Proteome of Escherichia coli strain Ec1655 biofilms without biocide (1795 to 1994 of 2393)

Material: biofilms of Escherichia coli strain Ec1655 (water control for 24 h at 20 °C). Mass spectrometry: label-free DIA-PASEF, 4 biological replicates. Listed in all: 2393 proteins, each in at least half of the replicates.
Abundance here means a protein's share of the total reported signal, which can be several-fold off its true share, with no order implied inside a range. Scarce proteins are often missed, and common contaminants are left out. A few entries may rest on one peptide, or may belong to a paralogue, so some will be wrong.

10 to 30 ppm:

| gene name | protein name |
| --- | --- |
| acpT | 4'-phosphopantetheinyl transferase AcpT |
| aer | Aerotaxis receptor |
| ampE | Protein AmpE |
| ampG | Anhydromuropeptide permease |
| araA | L-arabinose isomerase |
| argB | Acetylglutamate kinase |
| argC | N-acetyl-gamma-glutamyl-phosphate reductase |
| argH | Argininosuccinate lyase |
| arnA | Bifunctional polymyxin resistance protein ArnA |
| arnC | Undecaprenyl-phosphate 4-deoxy-4-formamido-L-arabinose transferase |
| barA | Signal transduction histidine-protein kinase BarA |
| bcsB | Cyclic di-GMP-binding protein |
| bioD1 | ATP-dependent dethiobiotin synthetase BioD 1 |
| birA | Bifunctional ligase/repressor BirA |
| cedA | Cell division activator CedA |
| chbG | Chitooligosaccharide deacetylase ChbG |
| citD | Citrate lyase acyl carrier protein |
| citE | Citrate lyase subunit beta |
| citF | Citrate lyase alpha chain |
| clsC | Cardiolipin synthase C |
| coaBC | Coenzyme A biosynthesis bifunctional protein CoaBC |
| csdE | Sulfur acceptor protein CsdE |
| csrD | RNase E specificity factor CsrD |
| cusS | Sensor histidine kinase CusS |
| cvrA | K(+)/H(+) antiporter NhaP2 |
| cyaA | Adenylate cyclase |
| dacB | D-alanyl-D-alanine carboxypeptidase DacB |
| dcd | dCTP deaminase |
| dcuR | Transcriptional regulatory protein DcuR |
| deoR | Deoxyribose operon repressor |
| dgcQ | Probable diguanylate cyclase DgcQ |
| dmsD | Tat proofreading chaperone DmsD |
| dnaE | DNA polymerase III subunit alpha |
| dnaG | DNA primase |
| dxr | 1-deoxy-D-xylulose 5-phosphate reductoisomerase |
| emtA | Endo-type membrane-bound lytic murein transglycosylase A |
| envZ | Sensor histidine kinase EnvZ |
| fdoI | Formate dehydrogenase, cytochrome b556(fdo) subunit |
| flhA | Flagellar biosynthesis protein FlhA |
| folB | Dihydroneopterin aldolase |
| frmR | Transcriptional repressor FrmR |
| fsaA | Fructose-6-phosphate aldolase 1 |
| ftsI | Peptidoglycan D,D-transpeptidase FtsI |
| gadE | Transcriptional regulator GadE |
| gadW | HTH-type transcriptional regulator GadW |
| gcvR | Glycine cleavage system transcriptional repressor |
| glcA | Glycolate permease GlcA |
| glpG | Rhomboid protease GlpG |
| glrR | Transcriptional regulatory protein GlrR |
| greB | Transcription elongation factor GreB |
| gsk | Guanosine-inosine kinase |
| gudX | Glucarate dehydratase-related protein |
| hcxA | Hydroxycarboxylate dehydrogenase A |
| hipA | Serine/threonine-protein kinase toxin HipA |
| hmp | Flavohemoprotein |
| hscB | Co-chaperone protein HscB |
| hslJ | Heat shock protein HslJ |
| hspQ | Heat shock protein HspQ |
| htrL | Protein HtrL |
| hycD | Formate hydrogenlyase subunit 4 |
| ibaG | Acid stress protein IbaG |
| iclR | Transcriptional repressor IclR |
| ilvY | HTH-type transcriptional regulator IlvY |
| intA | Prophage integrase IntA |
| kdpE | KDP operon transcriptional regulatory protein KdpE |
| kdsC | 3-deoxy-D-manno-octulosonate 8-phosphate phosphatase KdsC |
| kdsD | Arabinose 5-phosphate isomerase KdsD |
| kefG | Glutathione-regulated potassium-efflux system ancillary protein KefG |
| lhgD | L-2-hydroxyglutarate dehydrogenase |
| livG | High-affinity branched-chain amino acid transport ATP-binding protein LivG |
| lolE | Lipoprotein-releasing system transmembrane protein LolE |
| lptC | Lipopolysaccharide export system protein LptC |
| lpxK | Tetraacyldisaccharide 4'-kinase |
| lsrC | Autoinducer 2 import system permease protein LsrC |
| malI | Maltose regulon regulatory protein MalI |
| malT | HTH-type transcriptional regulator MalT |
| mazG | Nucleoside triphosphate pyrophosphohydrolase |
| mdtA | Multidrug resistance protein MdtA |
| mdtM | Multidrug resistance protein MdtM |
| melB | Melibiose permease |
| menI | 1,4-dihydroxy-2-naphthoyl-CoA hydrolase |
| miaA | tRNA dimethylallyltransferase |
| mlaB | Intermembrane phospholipid transport system binding protein MlaB |
| mlc | DNA-binding transcriptional repressor Mlc |
| mltC | Membrane-bound lytic murein transglycosylase C |
| mngR | Mannosyl-D-glycerate transport/metabolism system repressor MngR |
| mnmC | tRNA 5-methylaminomethyl-2-thiouridine biosynthesis bifunctional protein MnmC |
| moaC | Cyclic pyranopterin monophosphate synthase |
| mobA | Molybdenum cofactor guanylyltransferase |
| mobB | Molybdopterin-guanine dinucleotide biosynthesis adapter protein |
| modC | Molybdenum import ATP-binding protein ModC |
| modF | ABC transporter ATP-binding protein ModF |
| mpaA | Murein peptide amidase A |
| murQ | N-acetylmuramic acid 6-phosphate etherase |
| mutT | 8-oxo-dGTP diphosphatase |
| mutY | Adenine DNA glycosylase |
| narI | Respiratory nitrate reductase 1 gamma chain |
| nfo | Endonuclease 4 |
| nhaA | Na(+)/H(+) antiporter NhaA |
| nhaB | Na(+)/H(+) antiporter NhaB |
| nrdF | Ribonucleoside-diphosphate reductase 2 subunit beta |
| nrfA | Cytochrome c-552 |
| ompT | Protease 7 |
| panE | 2-dehydropantoate 2-reductase |
| pgrR | HTH-type transcriptional regulator PgrR |
| pgsA | CDP-diacylglycerol--glycerol-3-phosphate 3-phosphatidyltransferase |
| pheP | Phenylalanine-specific permease |
| phoQ | Sensor protein PhoQ |
| pncC | Nicotinamide-nucleotide amidohydrolase PncC |
| pqiC | Intermembrane transport lipoprotein PqiC |
| priC | Replication restart protein PriC |
| prmC | Release factor glutamine methyltransferase |
| pxpA | 5-oxoprolinase subunit A |
| ratA | Ribosome association toxin RatA |
| recB | RecBCD enzyme subunit RecB |
| recC | RecBCD enzyme subunit RecC |
| recJ | Single-stranded-DNA-specific exonuclease RecJ |
| rimI | [Ribosomal protein bS18]-alanine N-acetyltransferase |
| rlhA | 23S rRNA 5-hydroxycytidine C2501 synthase |
| rlmD | 23S rRNA (uracil(1939)-C(5))-methyltransferase RlmD |
| rluE | Ribosomal large subunit pseudouridine synthase E |
| rnhA | Ribonuclease HI |
| rsxG | Ion-translocating oxidoreductase complex subunit G |
| ruvC | Crossover junction endodeoxyribonuclease RuvC |
| sanA | Protein SanA |
| sapF | Putrescine export system ATP-binding protein SapF |
| sbmA | Peptide antibiotic transporter SbmA |
| sbp | Sulfate-binding protein |
| sufD | Iron-sulfur cluster assembly protein SufD |
| surE | 5'/3'-nucleotidase SurE |
| syd | Protein Syd |
| tcdA | tRNA threonylcarbamoyladenosine dehydratase |
| thrP | Threonine/serine transporter ThrP |
| treF | Cytoplasmic trehalase |
| trpE | Anthranilate synthase component 1 |
| truC | tRNA pseudouridine synthase C |
| uacR | Putative uric acid sigma-54-dependent transcriptional regulator UacR |
| uspA | Universal stress protein A |
| uspC | Universal stress protein C |
| waaP | Lipopolysaccharide core heptose(I) kinase WaaP |
| wecD | dTDP-fucosamine acetyltransferase |
| wecF | TDP-N-acetylfucosamine:lipid II N-acetylfucosaminyltransferase |
| xseA | Exodeoxyribonuclease 7 large subunit |
| xseB | Exodeoxyribonuclease 7 small subunit |
| yaeR | Uncharacterized protein YaeR |
| yafK | Putative L,D-transpeptidase YafK |
| ybaL | Putative cation/proton antiporter YbaL |
| ybaT | Inner membrane transport protein YbaT |
| ybbP | Uncharacterized ABC transporter permease YbbP |
| ybdG | Mechanosensing system component YbdG |
| ybgC | Acyl-CoA thioester hydrolase YbgC |
| ybhF | Probable multidrug ABC transporter ATP-binding protein YbhF |
| ybiW | Probable dehydratase YbiW |
| ybiX | PKHD-type hydroxylase YbiX |
| ybjN | Uncharacterized protein YbjN |
| ybjX | Uncharacterized protein YbjX |
| ycaM | Inner membrane transporter YcaM |
| ycbZ | Putative Lon protease homolog |
| ycfL | Uncharacterized protein YcfL |
| ychA | UPF0162 protein YchA |
| ycjY | Uncharacterized protein YcjY |
| ydcF | Protein YdcF |
| ydcK | Uncharacterized acetyltransferase YdcK |
| ydcR | Uncharacterized HTH-type transcriptional regulator YdcR |
| ydfK | Cold shock protein YdfK |
| ydhJ | Uncharacterized protein YdhJ |
| ydiY | Uncharacterized protein YdiY |
| yedJ | Uncharacterized protein YedJ |
| yeeY | Uncharacterized HTH-type transcriptional regulator YeeY |
| yegH | UPF0053 protein YegH |
| yegV | Uncharacterized sugar kinase YegV |
| yeiQ | Uncharacterized oxidoreductase YeiQ |
| yejL | UPF0352 protein YejL |
| yfgD | Uncharacterized protein YfgD |
| yfgJ | Uncharacterized protein YfgJ |
| yfjD | UPF0053 inner membrane protein YfjD |
| ygdG | Flap endonuclease Xni |
| yggU | UPF0235 protein YggU |
| yghB | Inner membrane protein YghB |
| yhfK | Uncharacterized protein YhfK |
| yhhA | Uncharacterized protein YhhA |
| yibA | Protein YibA |
| yibQ | Uncharacterized protein YibQ |
| yicS | Uncharacterized protein YicS |
| yidQ | Uncharacterized protein YidQ |
| yigZ | IMPACT family member YigZ |
| yihL | Uncharacterized HTH-type transcriptional regulator YihL |
| yjhI | Uncharacterized HTH-type transcriptional regulator YjhI |
| yjhP | Uncharacterized protein YjhP |
| yncG | Uncharacterized GST-like protein YncG |
| ynfC | UPF0257 lipoprotein YnfC |
| ynfF | Probable dimethyl sulfoxide reductase chain YnfF |
| ynjD | Uncharacterized ABC transporter ATP-binding protein YnjD |
| yoaE | UPF0053 inner membrane protein YoaE |
| yobH | Uncharacterized protein YobH |
| yraR | Putative NAD(P)-binding protein YraR |
| yrfF | Putative membrane protein IgaA homolog |
| yrfG | GMP/IMP nucleotidase YrfG |
| ysgA | Putative carboxymethylenebutenolidase |
| zapB | Cell division protein ZapB |